At4g26965 NADH dehydrogenase [ubiquinone] 1 alpha subcomplex subunit 12 in Arabidopsis thaliana [AT4G26965]

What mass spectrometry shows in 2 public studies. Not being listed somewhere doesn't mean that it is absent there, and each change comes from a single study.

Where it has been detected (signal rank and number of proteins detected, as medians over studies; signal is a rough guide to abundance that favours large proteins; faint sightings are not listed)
* whole plant | no. 3300 of 10000 (1 study)

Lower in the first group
* 24 h white light vs 0 h (etiolated) — whole seedlings of Arabidopsis thaliana Col-0 grown 3 days in the dark — 1.8x (n=3)
* 72 h white light vs 0 h (etiolated) — whole seedlings of Arabidopsis thaliana Col-0 grown 3 days in the dark — 2.1x (n=3)
* 96 h white light vs 0 h (etiolated) — whole seedlings of Arabidopsis thaliana Col-0 grown 3 days in the dark — 5.2x (n=3)